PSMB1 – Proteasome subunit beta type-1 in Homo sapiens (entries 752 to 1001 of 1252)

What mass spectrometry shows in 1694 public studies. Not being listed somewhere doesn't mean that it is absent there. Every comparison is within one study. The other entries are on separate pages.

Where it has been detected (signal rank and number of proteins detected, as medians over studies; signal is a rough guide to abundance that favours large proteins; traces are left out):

- surgical drain fluid [no. 640 of 1700 (1 study)]
- nucleus pulposus [no. 450 of 830 (1 study)]
- RH36 cells [no. 1000 of 4300 (1 study)]
- endometrial stromal cells [no. 560 of 1300 (1 study)]
- HFF cells infected with parasites (Toxoplasma gondii with Homo sapiens) [no. 990 of 4000 (1 study)]
- HFFF-TERT fibroblasts [no. 1300 of 6900 (2 studies, 1200 to 1400)]
- glioblastoma stem cells [no. 850 of 2900 (2 studies, 480 to 1200)]
- ovary [no. 950 of 3600 (2 studies, 680 to 1200)]
- ReN-derived astrocytes [no. 760 of 2300 (1 study)]
- oocytes [no. 690 of 1900 (1 study)]
- NALM-6 cells [no. 1400 of 8100 (1 study)]
- iPSC-derived skeletal muscle cells [no. 540 of 1200 (1 study)]
- testis [no. 990 of 3900 (2 studies, 460 to 1500)]
- MDA-MB-436 cells [no. 650 of 1600 (1 study)]
- high-grade glioma [no. 940 of 3500 (2 studies, 630 to 1200)]
- MRC-5 cells (Homo sapiens with Simian adenovirus Y25 with Severe acute respiratory syndrome coronavirus 2) [no. 1200 of 5900 (1 study)]
- muscle-tendon tissue [no. 880 of 3000 (1 study)]
- iPSC-derived neural stem cells (Homo sapiens with Zika virus) [no. 620 of 1500 (1 study)]
- HFFF-TERT fibroblasts (Homo sapiens with Vaccinia virus) [no. 1300 of 6900 (2 studies, 1200 to 1500)]
- breast [no. 770 of 2300 (6 studies, 580 to 1000)]
- gingival epithelial cells [no. 550 of 1100 (1 study)]
- gingiva [no. 610 of 1400 (1 study)]
- Huh7 cells (Homo sapiens with MERS coronavirus) [no. 1300 of 6900 (1 study)]
- blood plasma [no. 460 of 780 (2 studies, 310 to 610)]
- glioblastoma tumor [no. 920 of 3100 (1 study)]
- white matter [no. 920 of 3100 (4 studies, 810 to 1400)]
- MDA-MB-231-LM2 cells [no. 1200 of 5600 (1 study)]
- OV231 cells [no. 1400 of 7200 (1 study)]
- SW1990 cells [no. 1400 of 7000 (1 study)]
- HD-MB03 cells [no. 1100 of 4300 (2 studies, 760 to 1400)]
- embryo [no. 570 of 1200 (1 study)]
- bronchial epithelial cells [no. 1000 of 3700 (3 studies, 360 to 1200)]
- dermal microvascular endothelial cells [no. 1400 of 6700 (2 studies, 400 to 2300)]
- KBM-7 cells [no. 1500 of 7500 (1 study)]
- pancreatic stroma [no. 760 of 2000 (1 study)]
- 1BR3-hTERT cells [no. 1400 of 7400 (1 study)]
- cerebellar cortex [no. 650 of 1500 (1 study)]
- stem cell-derived cerebral organoids [no. 1300 of 5600 (1 study)]
- SK-BR-3 cells [no. 1300 of 5600 (3 studies, 460 to 1300)]
- HCT-15 cells [no. 1300 of 5900 (2 studies, 470 to 2100)]
- germinal vesicle oocytes [no. 1300 of 6000 (1 study)]
- CHP-212 cells [no. 750 of 1900 (1 study)]
- liver microtissues [no. 620 of 1300 (1 study)]
- saliva [no. 490 of 800 (4 studies, 360 to 570)]
- cerebellum [no. 1100 of 3700 (5 studies, 330 to 1900)]
- neural retina [no. 490 of 810 (1 study)]
- carotid atherosclerotic plaque [no. 960 of 3000 (2 studies, 930 to 990)]
- bronchoalveolar lavage fluid (Homo sapiens with Severe acute respiratory syndrome coronavirus 2) [no. 470 of 720 (1 study)]
- BPH1 cells [no. 690 of 1600 (1 study)]
- SW1710 cells [no. 890 of 2500 (1 study)]
- GAMG cells [no. 1400 of 6600 (1 study)]
- nasal mucosa [no. 1100 of 4000 (1 study)]
- craniopharyngioma [no. 1100 of 3600 (1 study)]
- left atrial appendage [no. 840 of 2200 (1 study)]
- osteoblasts [no. 1500 of 7100 (1 study)]
- NCI-H1568 cells [no. 1500 of 7200 (1 study)]
- PEO1 cells [no. 1500 of 6300 (1 study)]
- prostate tumor orthograft (Homo sapiens with Mus musculus) [no. 1000 of 3000 (1 study)]
- premotor cortex [no. 1100 of 3700 (1 study)]
- differentiated neural progenitor cells [no. 1400 of 5900 (1 study)]
- urothelial tumoroids [no. 1200 of 3800 (1 study)]
- alveolar type 2 epithelial cells [no. 950 of 2600 (1 study)]
- SUIT-2.028 cells [no. 780 of 1700 (1 study)]
- amygdala [no. 780 of 1700 (1 study)]
- BJ fibroblasts [no. 940 of 2500 (1 study)]
- middle temporal gyrus [no. 1100 of 3200 (1 study)]
- luminal progenitor cells [no. 1400 of 5800 (1 study)]
- 1411H cells [no. 870 of 2100 (1 study)]
- prostate [no. 970 of 2500 (4 studies, 460 to 1200)]
- leukocytes [no. 570 of 880 (1 study)]
- SNU-C5 cells (Homo sapiens with Escherichia coli) [no. 1900 of 9100 (1 study)]
- tumor [no. 1500 of 6200 (1 study)]
- pleura [no. 1500 of 5500 (1 study)]
- hESC-derived organoids [no. 1700 of 7200 (1 study)]
- NP/inner annulus fibrosus [no. 630 of 990 (1 study)]
- N/TERT-1 keratinocytes [no. 1700 of 6900 (1 study)]
- prostate tumor xenograft [no. 780 of 1500 (1 study)]
- HaCaT cells (Homo sapiens with Human alphaherpesvirus 1) [no. 1500 of 5800 (1 study)]
- lymph node perfusate [no. 780 of 1500 (1 study)]
- sensorimotor cortex [no. 1200 of 3200 (1 study)]
- dental pulp [no. 610 of 870 (1 study)]
- breast cell lines [no. 1000 of 2300 (1 study)]
- cultured breast cell line [no. 1700 of 6900 (1 study)]
- HFFF2 cells (Homo sapiens with Human betaherpesvirus 5) [no. 1700 of 6800 (1 study)]
- RD cells (Homo sapiens with Enterovirus A71) [no. 1100 of 2600 (1 study)]
- iPSC-derived cardioids [no. 1400 of 4600 (1 study)]
- cortical neurons [no. 980 of 2200 (1 study)]
- SNU-C5 cells [no. 1900 of 8000 (1 study)]
- TIG-3 cells [no. 1700 of 6700 (1 study)]
- intestine [no. 1000 of 2400 (2 studies, 960 to 1100)]
- cultured adipocytes [no. 1700 of 6000 (1 study)]
- iris [no. 1100 of 2800 (1 study)]
- HFFF-TERT fibroblasts (Homo sapiens with Human betaherpesvirus 5) [no. 1800 of 7000 (2 studies, 1300 to 2300)]
- SiHa cells [no. 820 of 1400 (1 study)]
- osteosarcoma cells [no. 1800 of 7100 (1 study)]
- occipital cortex [no. 1400 of 3800 (1 study)]
- aqueous humor [no. 870 of 1500 (2 studies, 750 to 990)]
- air-liquid interface bronchial epithelial cultures (Homo sapiens with Rhinovirus C) [no. 980 of 1900 (1 study)]
- CA1 region of hippocampus [no. 1600 of 5300 (1 study)]
- NUGC-4 cells [no. 1100 of 2300 (1 study)]
- blood platelets [no. 1100 of 2600 (4 studies, 540 to 2300)]
- giant cell tumor of bone cells [no. 1900 of 7000 (1 study)]
- temporal lobe [no. 1400 of 3800 (1 study)]
- VL-17A cells [no. 1800 of 6100 (1 study)]
- A549 cells (Homo sapiens with Simian adenovirus Y25 with Severe acute respiratory syndrome coronavirus 2) [no. 1900 of 6400 (1 study)]
- THP-1 macrophages (Homo sapiens with Vaccinia virus) [no. 2000 of 7200 (1 study)]
- HFFF2 cells [no. 1900 of 6700 (1 study)]
- placental villi (Homo sapiens with Zika virus) [no. 1300 of 3200 (1 study)]
- MEL202 R625G-DEG cells [no. 2100 of 7900 (1 study)]
- synovial membrane [no. 2000 of 7000 (1 study)]
- HBLAK cells [no. 1200 of 2400 (1 study)]
- embryoid bodies [no. 2100 of 7200 (1 study)]
- carotid artery [no. 1100 of 2200 (1 study)]
- stem cell-derived islets [no. 1700 of 4700 (1 study)]
- urine [no. 1200 of 2300 (4 studies, 720 to 1400)]
- medulla oblongata [no. 1400 of 2900 (1 study)]
- SCC13 cells [no. 1700 of 4400 (1 study)]
- parietal cortex [no. 1500 of 3700 (1 study)]
- HFE145 cells [no. 1200 of 2400 (1 study)]
- hippocampus [no. 1700 of 4100 (4 studies, 750 to 2000)]
- MKN45 cells [no. 1300 of 2400 (1 study)]
- amniotic fluid cells [no. 1100 of 1800 (3 studies, 740 to 1200)]
- KM12C cells [no. 2200 of 6800 (1 study)]
- distal colon [no. 1000 of 1600 (1 study)]
- placental villi [no. 1500 of 3200 (1 study)]
- proximal colon [no. 1100 of 1600 (1 study)]
- RT-112 cells [no. 1400 of 2600 (2 studies, 1000 to 1700)]
- intracellular in epithelial cells (Pseudomonas aeruginosa with Homo sapiens) [no. 1800 of 4200 (1 study)]
- epithelial cells [no. 1500 of 2900 (1 study)]
- mesangial cells [no. 2300 of 6800 (1 study)]
- LM2 cells [no. 2400 of 7400 (1 study)]
- KM12SM cells [no. 2300 of 6700 (1 study)]
- iPSC-derived neural cells [no. 2600 of 8300 (1 study)]
- temporal artery [no. 1900 of 4200 (1 study)]
- paraganglioma [no. 1700 of 3500 (1 study)]
- adipocytes [no. 1800 of 3700 (2 studies, 580 to 2900)]
- D283 Med cells [no. 2800 of 9600 (1 study)]
- kidney tubules [no. 2000 of 5000 (1 study)]
- mammary xenograft tumor (Homo sapiens with Mus musculus) [no. 2600 of 8100 (1 study)]
- motor cortex [no. 1600 of 3000 (1 study)]
- iPSC-derived neuronal cells [no. 2600 of 7600 (1 study)]
- proximal tubular epithelial cells [no. 2400 of 6400 (1 study)]
- MCF7 and T47D cells [no. 2700 of 7400 (1 study)]
- trigeminal ganglion [no. 1500 of 2300 (1 study)]
- SU-DIPGXIII cells [no. 1700 of 2600 (1 study)]
- dental plaque (microbial community with Homo sapiens) [no. 1700 of 2500 (1 study)]
- anus [no. 1700 of 2600 (1 study)]
- occipital artery [no. 2400 of 4200 (1 study)]
- CHME3 cells [no. 2300 of 3800 (1 study)]
- K029A cells [no. 3000 of 6600 (1 study)]
- fibroblasts (Homo sapiens with Human betaherpesvirus 5) [no. 3200 of 6900 (1 study)]
- ovarian clear cell carcinoma cells [no. 3200 of 6100 (1 study)]
- RC-K8 cells [no. 3800 of 7800 (1 study)]
- Flp-In T-REx 293 cells [no. 4700 of 8300 (1 study)]

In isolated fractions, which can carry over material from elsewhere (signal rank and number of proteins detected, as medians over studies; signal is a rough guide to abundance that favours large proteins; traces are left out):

- LNCaP cells, extracellular vesicles [no. 13 of 3800 (1 study)]
- cingulate gyrus, sarkosyl-insoluble fraction [no. 30 of 1100 (1 study)]
- LS1034 cells, culture medium [no. 79 of 5700 (1 study)]
- endothelial cells, extracellular vesicles [no. 46 of 1100 (1 study)]
- hippocampus, lysis buffer extract [no. 95 of 4300 (1 study)]
- IMR-90 cells, soluble fraction [no. 140 of 7100 (1 study)]
- SW480 cells, culture medium [no. 110 of 3700 (2 studies, 85 to 130)]
- breast fibroblasts, extracellular vesicles [no. 68 of 1100 (1 study)]
- Brodmann area 39 cortex, sarkosyl-insoluble fraction [no. 74 of 1200 (1 study)]
- red blood cells, membrane vesicles [no. 44 of 410 (1 study)]
- H1299 cells, nuclear inclusions [no. 130 of 3300 (1 study)]
- fetal cortex cerebroids, cellular CHAPS-soluble fraction [no. 130 of 2700 (1 study)]
- DiFi cells, extracellular nanoparticles [no. 92 of 1300 (1 study)]
- COLO 205 cells, culture medium [no. 120 of 2200 (1 study)]
- pancreatic ductal adenocarcinoma cells, secretome [no. 140 of 3100 (1 study)]
- HEK293T cells, extracellular vesicles [no. 120 of 2100 (2 studies)]
- retina, lysis buffer extract [no. 180 of 4400 (1 study)]
- PC-3 cells, extracellular vesicles [no. 160 of 3600 (1 study)]
- ASC52telo cells, extracellular vesicles [no. 170 of 3700 (1 study)]
- red blood cells, membranes [no. 84 of 770 (2 studies, 83 to 85)]
- RKO cells, culture medium [no. 150 of 2200 (1 study)]
- HT-29 cells, culture medium [no. 150 of 2200 (1 study)]
- THP-1 cells, culture medium [no. 150 of 2000 (1 study)]
- HUVEC, culture medium [no. 190 of 3100 (1 study)]
- MDA-MB-231 cells, cytosol [no. 230 of 4200 (1 study)]
- MHCC97L cells, culture medium [no. 120 of 1100 (1 study)]
- AC16 cells, extracellular vesicles [no. 160 of 2000 (1 study)]
- OMM2.5 cells, extracellular vesicles [no. 140 of 1600 (1 study)]
- LoVo cells, culture medium [no. 170 of 2100 (1 study)]
- mesenchymal stromal cells, extracellular vesicles [no. 180 of 2200 (1 study)]
- MIA PaCa-2 cells, membranes [no. 180 of 2300 (1 study)]
- HEK293 cells, soluble fraction [no. 260 of 4300 (1 study)]
- RL95-2 cells, extracellular vesicles [no. 150 of 1400 (1 study)]
- endothelial cells, soluble fraction [no. 93 of 530 (1 study)]
- spinal microtissues, culture medium [no. 120 of 830 (1 study)]
- brain microvascular endothelial cells, extracellular vesicles (Homo sapiens with Escherichia coli) [no. 140 of 1200 (1 study)]
- HPDE H6c7 cells, culture medium [no. 95 of 510 (1 study)]
- frontal cortex, sarkosyl-insoluble fraction [no. 190 of 2100 (1 study)]
- glioblastoma cells, culture medium [no. 200 of 2300 (2 studies, 190 to 220)]
- BEAS-2B cells, cytoplasm [no. 270 of 3800 (1 study)]
- HNSCC cell lines, culture medium [no. 240 of 3000 (1 study)]
- 3D bone model, culture medium [no. 220 of 2300 (1 study)]
- retina, RIPA buffer extract [no. 310 of 4600 (1 study)]
- umbilical vein endothelial cells, mitochondria [no. 250 of 2900 (1 study)]
- HCT116 cells, culture medium [no. 230 of 2400 (2 studies, 140 to 320)]
- PLB-985 cells, extracellular vesicles [no. 180 of 1500 (1 study)]
- HPDE cells, culture medium [no. 210 of 2000 (1 study)]
- hippocampus, RIPA buffer extract [no. 310 of 4200 (1 study)]
- PLB-985 cells, extracellular vesicles (Homo sapiens with Aspergillus fumigatus) [no. 190 of 1500 (1 study)]
- A549 cells, culture medium [no. 260 of 2900 (2 studies, 220 to 290)]
- HEK293F cells, cytoplasm [no. 380 of 5700 (1 study)]
- umbilical vein endothelial cells, mitochondria (Homo sapiens with Acinetobacter baumannii) [no. 250 of 2600 (1 study)]
- HEK293F cells, cytosol [no. 270 of 2900 (1 study)]
- MCF-7 cells, culture medium [no. 120 of 580 (1 study)]
- vascular smooth muscle cells, extracellular vesicles [no. 250 of 2300 (2 studies, 220 to 280)]
- induced pluripotent stem cells, culture medium [no. 210 of 1600 (1 study)]
- myotubes, culture medium [no. 260 of 2500 (1 study)]
- iPSC-derived cardiomyocytes, culture medium [no. 200 of 1500 (1 study)]
- YTS-1 cells, extracellular vesicles [no. 110 of 410 (1 study)]
- C-33 A cells, cytoplasm [no. 260 of 2300 (1 study)]
- MDA-MB-468 cells, culture medium [no. 270 of 2400 (1 study)]
- HEK293 cells, extracellular vesicles [no. 150 of 770 (1 study)]
- BLaER1 cells, chromatin [no. 380 of 4800 (1 study)]
- Jurkat cells, extracellular vesicles [no. 300 of 3100 (2 studies, 220 to 390)]
- MCF-7 cells, extracellular vesicles [no. 250 of 2000 (2 studies, 230 to 270)]
- HEK293 cells, cytosol [no. 330 of 3500 (1 study)]
- THP-1 macrophages, culture medium [no. 190 of 1100 (2 studies, 170 to 200)]
- kidney organoids, cellular fraction [no. 360 of 4100 (1 study)]
- foreskin fibroblasts, nucleus [no. 380 of 4500 (1 study)]
- 16HBE14o- cells, extracellular vesicles [no. 160 of 830 (1 study)]
- foreskin fibroblasts, cytoplasm [no. 440 of 5900 (1 study)]
- melanoma cells, 40S ribosomal subunits [no. 120 of 460 (1 study)]
- endometrial tumor, extracellular vesicles [no. 180 of 900 (1 study)]
- HaCaT cells, culture medium [no. 200 of 1200 (2 studies, 150 to 260)]
- AGS cells, extracellular vesicles [no. 220 of 1400 (1 study)]
- HepG2 cells, culture medium [no. 200 of 1100 (1 study)]
- breast cancer cell lines, culture medium [no. 230 of 1500 (1 study)]
- HEK293 cells, culture medium [no. 260 of 1900 (2 studies, 210 to 310)]
- keratinocytes, culture medium [no. 240 of 1600 (1 study)]
- A549 cells, late endosomes (Homo sapiens with Influenza A virus) [no. 510 of 7200 (1 study)]
- AGS cells, extracellular vesicles (Homo sapiens with Helicobacter pylori) [no. 240 of 1600 (1 study)]
- MDA-MB-231 cells, extracellular vesicles [no. 260 of 1800 (5 studies, 240 to 300)]
- A431 cells, culture medium [no. 210 of 1100 (1 study)]
- Man-13 embryonic stem cells, culture medium [no. 300 of 2300 (1 study)]
- colorectal cancer organoids, culture medium [no. 380 of 3700 (1 study)]
- KG-1a cells, SMA-resistant membranes [no. 330 of 2700 (1 study)]
- U2OS cells, mitochondria-enriched membranes [no. 400 of 3900 (1 study)]
- pancreatic cancer stem cells, culture medium [no. 240 of 1400 (1 study)]
- cerebral organoids, extracellular vesicles [no. 230 of 1300 (1 study)]
- brain microvascular endothelial cells, extracellular vesicles [no. 260 of 1500 (2 studies, 250 to 260)]
- Caco-2 cells, culture medium [no. 300 of 2100 (2 studies, 240 to 360)]
- apoptotic bodies, extracellular vesicles [no. 310 of 2200 (1 study)]
- MIA PaCa-2 cells, culture medium [no. 340 of 2600 (2 studies, 280 to 390)]
- monocyte-derived macrophages, culture medium [no. 200 of 930 (1 study)]
- MDA-MB-231 cells, culture medium [no. 330 of 2300 (2 studies, 200 to 460)]
- neutrophils, cytosol [no. 270 of 1500 (1 study)]